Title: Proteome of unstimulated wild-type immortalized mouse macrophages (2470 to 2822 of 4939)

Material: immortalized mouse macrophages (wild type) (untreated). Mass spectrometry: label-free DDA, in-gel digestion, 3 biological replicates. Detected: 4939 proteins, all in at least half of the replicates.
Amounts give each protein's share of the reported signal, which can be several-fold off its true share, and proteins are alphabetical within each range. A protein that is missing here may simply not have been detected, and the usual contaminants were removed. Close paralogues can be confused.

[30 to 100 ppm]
  Ankrd17 (Ankyrin repeat domain-containing protein 17) [Q99NH0]
  Carm1 (Histone-arginine methyltransferase CARM1) [Q9WVG6]
  Ccnb1 (G2/mitotic-specific cyclin-B1) [P24860]
  Chd1l (Chromodomain-helicase-DNA-binding protein 1-like) [Q9CXF7]
  Cryz (Quinone oxidoreductase) [P47199]
  Derl1 (Derlin-1) [Q99J56]
  Eif2s3y (Eukaryotic translation initiation factor 2 subunit 3, Y-linked) [Q9Z0N2]
  Gbe1 (1,4-alpha-glucan-branching enzyme) [Q9D6Y9]
  Gfm2 (Ribosome-releasing factor 2, mitochondrial) [Q8R2Q4]
  Gga1 (ADP-ribosylation factor-binding protein GGA1) [Q8R0H9]
  Hspa1l (Heat shock 70 kDa protein 1-like) [P16627]
  Lyrm4 (LYR motif-containing protein 4) [Q8K215]
  Mapk9 (Mitogen-activated protein kinase 9) [Q9WTU6]
  Mtx2 (Metaxin-2) [O88441]
  Ndufa5 (NADH dehydrogenase [ubiquinone] 1 alpha subcomplex subunit 5) [Q9CPP6]
  Nek7 (Serine/threonine-protein kinase Nek7) [Q9ES74]
  Parp12 (Protein mono-ADP-ribosyltransferase PARP12) [Q8BZ20]
  Pgp (Glycerol-3-phosphate phosphatase) [Q8CHP8]
  Polr1f (DNA-directed RNA polymerase I subunit RPA43) [Q78WZ7]
  Polr2h (DNA-directed RNA polymerases I, II, and III subunit RPABC3) [Q923G2]
  Prmt7 (Protein arginine N-methyltransferase 7) [Q922X9]
  Ptges2 (Prostaglandin E synthase 2) [Q8BWM0]
  Rbm22 (Pre-mRNA-splicing factor RBM22) [Q8BHS3]
  Rtf1 (RNA polymerase-associated protein RTF1 homolog) [A2AQ19]
  Sdf2l1 (Stromal cell-derived factor 2-like protein 1) [Q9ESP1]
  Sf3b5 (Splicing factor 3B subunit 5) [Q923D4]
  Slc6a6 (Sodium- and chloride-dependent taurine transporter) [O35316]
  Snx18 (Sorting nexin-18) [Q91ZR2]
  Use1 (Vesicle transport protein USE1) [Q9CQ56]
  Vps39 (Vam6/Vps39-like protein) [Q8R5L3]
  Xrcc1 (DNA repair protein XRCC1) [Q60596]
  Znf326 (DBIRD complex subunit ZNF326) [O88291]

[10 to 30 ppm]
  Abca1 (Phospholipid-transporting ATPase ABCA1) [P41233]
  Abhd14b (Putative protein-lysine deacylase ABHD14B) [Q8VCR7]
  Abraxas2 (BRISC complex subunit Abraxas 2) [Q3TCJ1]
  Acad8 (Isobutyryl-CoA dehydrogenase, mitochondrial) [Q9D7B6]
  Acadsb (Short/branched chain specific acyl-CoA dehydrogenase, mitochondrial) [Q9DBL1]
  Acbd3 (Golgi resident protein GCP60) [Q8BMP6]
  Acbd6 (Acyl-CoA-binding domain-containing protein 6) [Q9D061]
  Actr1b (Beta-centractin) [Q8R5C5]
  Adam10 (Disintegrin and metalloproteinase domain-containing protein 10) [O35598]
  Adissp (Adipose-secreted signaling protein) [Q9D1K7]
  Afg3l1 (Mitochondrial inner membrane m-AAA protease component AFG3L1) [Q920A7]
  Agfg1 (Arf-GAP domain and FG repeat-containing protein 1) [Q8K2K6]
  Ahcyl2 (Putative adenosylhomocysteinase 3) [Q68FL4]
  Ak4 (Adenylate kinase 4, mitochondrial) [Q9WUR9]
  Akap10 (A-kinase anchor protein 10, mitochondrial) [O88845]
  Alad (Delta-aminolevulinic acid dehydratase) [P10518]
  Aldh3a2 (Aldehyde dehydrogenase family 3 member A2) [P47740]
  Alg5 (Dolichyl-phosphate beta-glucosyltransferase) [Q9DB25]
  Alox15 (Polyunsaturated fatty acid lipoxygenase ALOX15) [P39654]
  Anapc1 (Anaphase-promoting complex subunit 1) [P53995]
  Anapc2 (Anaphase-promoting complex subunit 2) [Q8BZQ7]
  Anapc7 (Anaphase-promoting complex subunit 7) [Q9WVM3]
  Ano6 (Anoctamin-6) [Q6P9J9]
  Ap1s1 (AP-1 complex subunit sigma-1A) [P61967]
  Apip (Methylthioribulose-1-phosphate dehydratase) [Q9WVQ5]
  Arap1 (Arf-GAP with Rho-GAP domain, ANK repeat and PH domain-containing protein 1) [Q4LDD4]
  Arfgap1 (ADP-ribosylation factor GTPase-activating protein 1) [Q9EPJ9]
  Arhgap12 (Rho GTPase-activating protein 12) [Q8C0D4]
  Arhgef10l (Rho guanine nucleotide exchange factor 10-like protein) [A2AWP8]
  Arl2 (ADP-ribosylation factor-like protein 2) [Q9D0J4]
  Armc6 (Armadillo repeat-containing protein 6) [Q8BNU0]
  Arrb1 (Beta-arrestin-1) [Q8BWG8]
  Arsb (Arylsulfatase B) [P50429]
  Atad2 (ATPase family AAA domain-containing protein 2) [Q8CDM1]
  Atf7 (Cyclic AMP-dependent transcription factor ATF-7) [Q8R0S1]
  B4galt1 (Beta-1,4-galactosyltransferase 1) [P15535]
  Babam2 (BRISC and BRCA1-A complex member 2) [Q8K3W0]
  Bag1 (BAG family molecular chaperone regulator 1) [Q60739]
  Bcl2l13 (Bcl-2-like protein 13) [P59017]
  Bid (BH3-interacting domain death agonist) [P70444]
  Brox (BRO1 domain-containing protein BROX) [Q8K2Q7]
  Bud31 (Protein BUD31 homolog) [Q6PGH1]
  Camk1d (Calcium/calmodulin-dependent protein kinase type 1D) [Q8BW96]
  Camk2g (Calcium/calmodulin-dependent protein kinase type II subunit gamma) [Q923T9]
  Card9 (Caspase recruitment domain-containing protein 9) [A2AIV8]
  Cc2d1b (Coiled-coil and C2 domain-containing protein 1B) [Q8BRN9]
  Ccdc137 (Coiled-coil domain-containing protein 137) [Q8R0K4]
  Ccdc51 (Mitochondrial potassium channel) [Q3URS9]
  Ccnh (Cyclin-H) [Q61458]
  Ccz1 (Vacuolar fusion protein CCZ1 homolog) [Q8C1Y8]
  Cdk5rap3 (CDK5 regulatory subunit-associated protein 3) [Q99LM2]
  Cdk7 (Cyclin-dependent kinase 7) [Q03147]
  Cert1 (Ceramide transfer protein) [Q9EQG9]
  Chlsn (Cholesin) [Q9CXL3]
  Ciapin1 (Anamorsin) [Q8WTY4]
  Cisd1 (CDGSH iron-sulfur domain-containing protein 1) [Q91WS0]
  Clybl (Citramalyl-CoA lyase, mitochondrial) [Q8R4N0]
  Commd10 (COMM domain-containing protein 10) [Q8JZY2]
  Comtd1 (Catechol O-methyltransferase domain-containing protein 1) [Q8BIG7]
  Coq5 (2-methoxy-6-polyprenyl-1,4-benzoquinol methylase, mitochondrial) [Q9CXI0]
  Creb1 (Cyclic AMP-responsive element-binding protein 1) [Q01147]
  Creld2 (Protein disulfide isomerase Creld2) [Q9CYA0]
  Csnk1d (Casein kinase I isoform delta) [Q9DC28]
  Cst3 (Cystatin-C) [P21460]
  Ctps2 (CTP synthase 2) [P70303]
  Ctsl (Procathepsin L) [P06797]
  Cuedc2 (CUE domain-containing protein 2) [Q9CXX9]
  Cwc22 (Pre-mRNA-splicing factor CWC22 homolog) [Q8C5N3]
  Cwf19l1 (CWF19-like protein 1) [Q8CI33]
  Daglb (Diacylglycerol lipase-beta) [Q91WC9]
  Dcp1a (mRNA-decapping enzyme 1A) [Q91YD3]
  Degs1 (Sphingolipid delta(4)-desaturase DES1) [O09005]
  Dennd10 (DENN domain-containing protein 10) [Q9D8N2]
  Dennd4b (DENN domain-containing protein 4B) [Q3U1Y4]
  Denr (Density-regulated protein) [Q9CQJ6]
  Dhcr7 (7-dehydrocholesterol reductase) [O88455]
  Dhrs4 (Dehydrogenase/reductase SDR family member 4) [Q99LB2]
  Dnajc10 (DnaJ homolog subfamily C member 10) [Q9DC23]
  Dnajc11 (DnaJ homolog subfamily C member 11) [Q5U458]
  Dock7 (Dedicator of cytokinesis protein 7) [Q8R1A4]
  Dok2 (Docking protein 2) [O70469]
  Dpf2 (Zinc finger protein ubi-d4) [Q61103]
  Dpp7 (Dipeptidyl peptidase 2) [Q9ET22]
  Eef2kmt (Protein-lysine N-methyltransferase EEF2KMT) [Q3UZW7]
  Ehbp1l1 (EH domain-binding protein 1-like protein 1) [Q99MS7]
  Eif2ak2 (Interferon-induced, double-stranded RNA-activated protein kinase) [Q03963]
  Eif4e2 (Eukaryotic translation initiation factor 4E type 2) [Q8BMB3]
  Eloa (Elongin-A) [Q8CB77]
  Emc4 (ER membrane protein complex subunit 4) [Q9CZX9]
  Ethe1 (Persulfide dioxygenase ETHE1, mitochondrial) [Q9DCM0]
  Exosc3 (Exosome complex component RRP40) [Q7TQK4]
  Exosc6 (Exosome complex component MTR3) [Q8BTW3]
  Fadd (FAS-associated death domain protein) [Q61160]
  Faf2 (FAS-associated factor 2) [Q3TDN2]
  Fam136a (Protein FAM136A) [Q9CR98]
  Fam3c (Protein FAM3C) [Q91VU0]
  Fbxo38 (F-box only protein 38) [Q8BMI0]
  Fech (Ferrochelatase, mitochondrial) [P22315]
  Fgd2 (FYVE, RhoGEF and PH domain-containing protein 2) [Q8BY35]
  Fhod1 (FH1/FH2 domain-containing protein 1) [Q6P9Q4]
  Fmr1 (Fragile X messenger ribonucleoprotein 1) [P35922]
  Focad (Focadhesin) [A2AKG8]
  Fyttd1 (UAP56-interacting factor) [Q91Z49]
  Gabpa (GA-binding protein alpha chain) [Q00422]
  Get4 (Golgi to ER traffic protein 4 homolog) [Q9D1H7]
  Gm2a (Ganglioside GM2 activator) [Q60648]
  Gorasp2 (Golgi reassembly-stacking protein 2) [Q99JX3]
  Gosr2 (Golgi SNAP receptor complex member 2) [O35166]
  Gpaa1 (GPI-anchor transamidase component GPAA1) [Q9WTK3]
  Gpx4 (Phospholipid hydroperoxide glutathione peroxidase GPX4) [O70325]
  Hck (Tyrosine-protein kinase HCK) [P08103]
  Hdhd2 (Haloacid dehalogenase-like hydrolase domain-containing protein 2) [Q3UGR5]
  Hexim1 (Protein HEXIM1) [Q8R409]
  Hmmr (Hyaluronan mediated motility receptor) [Q00547]
  Htatip2 (Protein HTATIP2) [Q9Z2G9]
  Igsf8 (Immunoglobulin superfamily member 8) [Q8R366]
  Ints1 (Integrator complex subunit 1) [Q6P4S8]
  Irf2bpl (Probable E3 ubiquitin-protein ligase IRF2BPL) [Q8K3X4]
  Iscu (Iron-sulfur cluster assembly enzyme ISCU) [Q9D7P6]
  Itsn2 (Intersectin-2) [Q9Z0R6]
  Keap1 (Kelch-like ECH-associated protein 1) [Q9Z2X8]
  Kntc1 (Kinetochore-associated protein 1) [Q8C3Y4]
  Kti12 (Protein KTI12 homolog) [Q9D1R2]
  Lactb (Serine beta-lactamase-like protein LACTB, mitochondrial) [Q9EP89]
  Lactb2 (Endoribonuclease LACTB2) [Q99KR3]
  Lancl1 (Glutathione S-transferase LANCL1) [O89112]
  Lars2 (Probable leucine--tRNA ligase, mitochondrial) [Q8VDC0]
  Lcp2 (Lymphocyte cytosolic protein 2) [Q60787]
  Ldah (Lipid droplet-associated hydrolase) [Q8BVA5]
  Lipe (Hormone-sensitive lipase) [P54310]
  Lrrfip1 (Leucine-rich repeat flightless-interacting protein 1) [Q3UZ39]
  Lsm3 (U6 snRNA-associated Sm-like protein LSm3) [P62311]
  Ltn1 (E3 ubiquitin-protein ligase listerin) [Q6A009]
  Lypla1 (Acyl-protein thioesterase 1) [P97823]
  Maip1 (m-AAA protease-interacting protein 1, mitochondrial) [Q8BHE8]
  Man1b1 (Endoplasmic reticulum mannosyl-oligosaccharide 1,2-alpha-mannosidase) [A2AJ15]
  Map3k20 (Mitogen-activated protein kinase kinase kinase 20) [Q9ESL4]
  Mapre2 (Microtubule-associated protein RP/EB family member 2) [Q8R001]
  Max (Protein max) [P28574]
  Mcat (Malonyl-CoA-acyl carrier protein transacylase, mitochondrial) [Q8R3F5]
  Mccc2 (Methylcrotonoyl-CoA carboxylase beta chain, mitochondrial) [Q3ULD5]
  Mettl6 (tRNA N(3)-cytidine methyltransferase METTL6) [Q8BVH9]
  Mndal (Myeloid cell nuclear differentiation antigen-like protein) [D0QMC3]
  Mon2 (Protein MON2 homolog) [Q80TL7]
  Morc3 (MORC family CW-type zinc finger protein 3) [F7BJB9]
  Morf4l2 (Mortality factor 4-like protein 2) [Q9R0Q4]
  Mrpl10 (Large ribosomal subunit protein uL10m) [Q3TBW2]
  Mrpl12 (Large ribosomal subunit protein bL12m) [Q9DB15]
  Mrpl13 (Large ribosomal subunit protein uL13m) [Q9D1P0]
  Mrpl14 (Large ribosomal subunit protein uL14m) [Q9D1I6]
  Mrpl21 (Large ribosomal subunit protein bL21m) [Q9D1N9]
  Mrpl23 (Large ribosomal subunit protein uL23m) [O35972]
  Mrpl24 (Large ribosomal subunit protein uL24m) [Q9CQ06]
  Mrpl28 (Large ribosomal subunit protein bL28m) [Q9D1B9]
  Mrpl3 (Large ribosomal subunit protein uL3m) [Q99N95]
  Mrpl38 (Large ribosomal subunit protein mL38) [Q8K2M0]
  Mrpl44 (Large ribosomal subunit protein mL44) [Q9CY73]
  Mrps16 (Small ribosomal subunit protein bS16m) [Q9CPX7]
  Mrps2 (Small ribosomal subunit protein uS2m) [Q924T2]
  Mrps25 (Small ribosomal subunit protein mS25) [Q9D125]
  Mrps35 (Small ribosomal subunit protein mS35) [Q8BJZ4]
  Mrps6 (Small ribosomal subunit protein bS6m) [P58064]
  Msmo1 (Methylsterol monooxygenase 1) [Q9CRA4]
  Mtch1 (Mitochondrial carrier homolog 1) [Q791T5]
  Mtr (Methionine synthase) [A6H5Y3]
  Nae1 (NEDD8-activating enzyme E1 regulatory subunit) [Q8VBW6]
  Nagk (N-acetyl-D-glucosamine kinase) [Q9QZ08]
  Naxe (NAD(P)H-hydrate epimerase) [Q8K4Z3]
  Nbea (Neurobeachin) [Q9EPN1]
  Nck1 (SH2/SH3 adapter protein Nck1) [Q99M51]
  Ndufaf1 (Complex I intermediate-associated protein 30, mitochondrial) [Q9CWX2]
  Ndufb1 (NADH dehydrogenase [ubiquinone] 1 beta subcomplex subunit 1) [P0DN34]
  Ndufb11 (NADH dehydrogenase [ubiquinone] 1 beta subcomplex subunit 11, mitochondrial) [O09111]
  Ndufb3 (NADH dehydrogenase [ubiquinone] 1 beta subcomplex subunit 3) [Q9CQZ6]
  Ndufs5 (NADH dehydrogenase [ubiquinone] iron-sulfur protein 5) [Q99LY9]
  Nelfcd (Negative elongation factor D) [Q922L6]
  Nes (Nestin) [Q6P5H2]
  Nfkb1 (Nuclear factor NF-kappa-B p105 subunit) [P25799]
  Ngdn (Neuroguidin) [Q9DB96]
  Nherf1 (Na(+)/H(+) exchange regulatory cofactor NHE-RF1) [P70441]
  Nipsnap3b (Protein NipSnap homolog 3B) [Q9CQE1]
  Nol9 (Polynucleotide 5'-hydroxyl-kinase NOL9) [Q3TZX8]
  Nosip (Nitric oxide synthase-interacting protein) [Q9D6T0]
  Nrbp1 (Nuclear receptor-binding protein) [Q99J45]
  Nrp2 (Neuropilin-2) [O35375]
  Nt5c3a (Cytosolic 5'-nucleotidase 3A) [Q9D020]
  Ntpcr (Cancer-related nucleoside-triphosphatase homolog) [Q9CQA9]
  Nucb2 (Nucleobindin-2) [P81117]
  Nufip2 (FMR1-interacting protein NUFIP2) [Q5F2E7]
  Numb (Protein numb homolog) [Q9QZS3]
  Nutf2 (Nuclear transport factor 2) [P61971]
  Oas1a (2'-5'-oligoadenylate synthase 1A) [P11928]
  Otud6b (Deubiquitinase OTUD6B) [Q8K2H2]
  P4ha2 (Prolyl 4-hydroxylase subunit alpha-2) [Q60716]
  Pacc1 (Proton-activated chloride channel) [Q9D771]
  Paf1 (RNA polymerase II-associated factor 1 homolog) [Q8K2T8]
  Pals2 (Protein PALS2) [Q9JLB0]
  Pam16 (Mitochondrial import inner membrane translocase subunit TIM16) [Q9CQV1]
  Paxbp1 (PAX3- and PAX7-binding protein 1) [P58501]
  Pbk (Lymphokine-activated killer T-cell-originated protein kinase) [Q9JJ78]
  Pde12 (2',5'-phosphodiesterase 12) [Q3TIU4]
  Pde4dip (Myomegalin) [Q80YT7]
  Pdk1 ([Pyruvate dehydrogenase (acetyl-transferring)] kinase isozyme 1, mitochondrial) [Q8BFP9]
  Pdk3 ([Pyruvate dehydrogenase (acetyl-transferring)] kinase isozyme 3, mitochondrial) [Q922H2]
  Pex11b (Peroxisomal membrane protein 11B) [Q9Z210]
  Pgm2l1 (Glucose 1,6-bisphosphate synthase) [Q8CAA7]
  Pgm3 (Phosphoacetylglucosamine mutase) [Q9CYR6]
  Phax (Phosphorylated adapter RNA export protein) [Q9JJT9]
  Pi4k2a (Phosphatidylinositol 4-kinase type 2-alpha) [Q2TBE6]
  Pi4kb (Phosphatidylinositol 4-kinase beta) [Q8BKC8]
  Pih1d1 (PIH1 domain-containing protein 1) [Q9CQJ2]
  Pkn1 (Serine/threonine-protein kinase N1) [P70268]
  Pola2 (DNA polymerase alpha subunit B) [P33611]
  Polr2c (DNA-directed RNA polymerase II subunit RPB3) [P97760]
  Pon2 (Serum paraoxonase/arylesterase 2) [Q62086]
  Ppa2 (Inorganic pyrophosphatase 2, mitochondrial) [Q91VM9]
  Ppie (Peptidyl-prolyl cis-trans isomerase E) [Q9QZH3]
  Ppil2 (RING-type E3 ubiquitin-protein ligase PPIL2) [Q9D787]
  Ppp1r12a (Protein phosphatase 1 regulatory subunit 12A) [Q9DBR7]
  Ppp1r8 (Nuclear inhibitor of protein phosphatase 1) [Q8R3G1]
  Ppp1r9b (Neurabin-2) [Q6R891]
  Preb (Guanine nucleotide-exchange factor SEC12) [Q9WUQ2]
  Prex1 (Phosphatidylinositol 3,4,5-trisphosphate-dependent Rac exchanger 1 protein) [Q69ZK0]
  Prkaca (cAMP-dependent protein kinase catalytic subunit alpha) [P05132]
  Prkra (Interferon-inducible double-stranded RNA-dependent protein kinase activator A) [Q9WTX2]
  Prrc1 (Protein PRRC1) [Q3UPH1]
  Prrc2a (Protein PRRC2A) [Q7TSC1]
  Ptpn2 (Tyrosine-protein phosphatase non-receptor type 2) [Q06180]
  Ptpra (Receptor-type tyrosine-protein phosphatase alpha) [P18052]
  Ptprj (Receptor-type tyrosine-protein phosphatase eta) [Q64455]
  Pwp2 (Periodic tryptophan protein 2 homolog) [Q8BU03]
  Rab11fip5 (Rab11 family-interacting protein 5) [Q8R361]
  Rab8a (Ras-related protein Rab-8A) [P55258]
  Rab9a (Ras-related protein Rab-9A) [Q9R0M6]
  Rabep1 (Rab GTPase-binding effector protein 1) [O35551]
  Rabl6 (Rab-like protein 6) [Q5U3K5]
  Rap2b (Ras-related protein Rap-2b) [P61226]
  Rbbp5 (Retinoblastoma-binding protein 5) [Q8BX09]
  Rbm42 (RNA-binding protein 42) [Q91V81]
  Retsat (All-trans-retinol 13,14-reductase) [Q64FW2]
  Rex1bd (Required for excision 1-B domain-containing protein) [Q9CYZ6]
  Rhot1 (Mitochondrial Rho GTPase 1) [Q8BG51]
  Rif1 (Telomere-associated protein RIF1) [Q6PR54]
  Rnaseh2c (Ribonuclease H2 subunit C) [Q9CQ18]
  Rpl39 (Large ribosomal subunit protein eL39) [P62892]
  Rrp1 (Ribosomal RNA processing protein 1 homolog A) [P56183]
  Rusf1 (RUS family member 1) [Q91W34]
  Rwdd1 (RWD domain-containing protein 1) [Q9CQK7]
  S100a10 (Protein S100-A10) [P08207]
  Saraf (Store-operated calcium entry-associated regulatory factor) [Q8R3Q0]
  Scamp1 (Secretory carrier-associated membrane protein 1) [Q8K021]
  Scyl1 (N-terminal kinase-like protein) [Q9EQC5]
  Sel1l (Protein sel-1 homolog 1) [Q9Z2G6]
  Septin8 (Septin-8) [Q8CHH9]
  Serpinb8 (Serpin B8) [O08800]
  Setd3 (Actin-histidine N-methyltransferase) [Q91WC0]
  Setd6 (N-lysine methyltransferase SETD6) [Q9CWY3]
  Sh2b2 (SH2B adapter protein 2) [Q9JID9]
  Slc37a2 (Glucose-6-phosphate exchanger SLC37A2) [Q9WU81]
  Slc38a2 (Sodium-coupled neutral amino acid symporter 2) [Q8CFE6]
  Slx9 (Ribosome biogenesis protein SLX9 homolog) [P58468]
  Smpdl3a (Cyclic GMP-AMP phosphodiesterase SMPDL3A) [P70158]
  Sms (Spermine synthase) [P97355]
  Snap29 (Synaptosomal-associated protein 29) [Q9ERB0]
  Snap47 (Synaptosomal-associated protein 47) [Q8R570]
  Spag9 (C-Jun-amino-terminal kinase-interacting protein 4) [Q58A65]
  Spats2 (Spermatogenesis-associated serine-rich protein 2) [Q8K1N4]
  Specc1 (Cytospin-B) [Q5SXY1]
  Spg21 (Maspardin) [Q9CQC8]
  Spout1 (28S rRNA (uridine-N(3))-methyltransferase) [Q3UHX9]
  Sptlc1 (Serine palmitoyltransferase 1) [O35704]
  Sqle (Squalene monooxygenase) [P52019]
  Srfbp1 (Serum response factor-binding protein 1) [Q9CZ91]
  Stambpl1 (AMSH-like protease) [Q76N33]
  Stk3 (Serine/threonine-protein kinase 3) [Q9JI10]
  Strn (Striatin) [O55106]
  Supt4h1a (Transcription elongation factor SPT4-A) [P63271]
  Syngr1 (Synaptogyrin-1) [O55100]
  Tab1 (TGF-beta-activated kinase 1 and MAP3K7-binding protein 1) [Q8CF89]
  Taco1 (Translational activator of cytochrome c oxidase 1) [Q8K0Z7]
  Tax1bp1 (Tax1-binding protein 1 homolog) [Q3UKC1]
  Tbc1d5 (TBC1 domain family member 5) [Q80XQ2]
  Tbl1x (F-box-like/WD repeat-containing protein TBL1X) [Q9QXE7]
  Tfdp1 (Transcription factor Dp-1) [Q08639]
  Them6 (Protein THEM6) [Q80ZW2]
  Thoc6 (THO complex subunit 6 homolog) [Q5U4D9]
  Tifa (TRAF-interacting protein with FHA domain-containing protein A) [Q793I8]
  Timeless (Protein timeless homolog) [Q9R1X4]
  Timm29 (Mitochondrial import inner membrane translocase subunit Tim29) [Q8BGX2]
  Tmed5 (Transmembrane emp24 domain-containing protein 5) [Q9CXE7]
  Tmem11 (Transmembrane protein 11, mitochondrial) [Q8BK08]
  Tnfaip2 (Tumor necrosis factor alpha-induced protein 2) [Q61333]
  Tp53 (Cellular tumor antigen p53) [P02340]
  Tra2a (Transformer-2 protein homolog alpha) [Q6PFR5]
  Tram1 (Translocating chain-associated membrane protein 1) [Q91V04]
  Tsen34 (tRNA-splicing endonuclease subunit Sen34) [Q8BMZ5]
  Tuba1a (Tubulin alpha-1A chain) [P68369]
  Tubgcp3 (Gamma-tubulin complex component 3) [P58854]
  Txndc9 (Thioredoxin domain-containing protein 9) [Q9CQ79]
  Ube2q1 (Ubiquitin-conjugating enzyme E2 Q1) [Q7TSS2]
  Ube2s (Ubiquitin-conjugating enzyme E2 S) [Q921J4]
  Ube2z (Ubiquitin-conjugating enzyme E2 Z) [Q3UE37]
  Ubr2 (E3 ubiquitin-protein ligase UBR2) [Q6WKZ8]
  Ubr5 (E3 ubiquitin-protein ligase UBR5) [Q80TP3]
  Ufm1 (Ubiquitin-fold modifier 1) [P61961]
  Uqcc2 (Ubiquinol-cytochrome c reductase complex assembly factor 2) [Q9CQY6]
  Urod (Uroporphyrinogen decarboxylase) [P70697]
  Usp47 (Ubiquitin carboxyl-terminal hydrolase 47) [Q8BY87]
  Vars2 (Valine--tRNA ligase, mitochondrial) [Q3U2A8]
  Vbp1 (Prefoldin subunit 3) [P61759]
  Vps33b (Vacuolar protein sorting-associated protein 33B) [P59016]
  Vps4a (Vacuolar protein sorting-associated protein 4A) [Q8VEJ9]
  Washc1 (WASH complex subunit 1) [Q8VDD8]
  Wdr33 (pre-mRNA 3' end processing protein WDR33) [Q8K4P0]
  Wdr55 (WD repeat-containing protein 55) [Q9CX97]
  Wdr7 (WD repeat-containing protein 7) [Q920I9]
  Ythdc1 (YTH domain-containing protein 1) [E9Q5K9]
  Zeb2 (Zinc finger E-box-binding homeobox 2) [Q9R0G7]
  Zfr (Zinc finger RNA-binding protein) [O88532]
  Zfyve19 (Abscission/NoCut checkpoint regulator) [Q9DAZ9]
  Znf207 (BUB3-interacting and GLEBS motif-containing protein ZNF207) [Q9JMD0]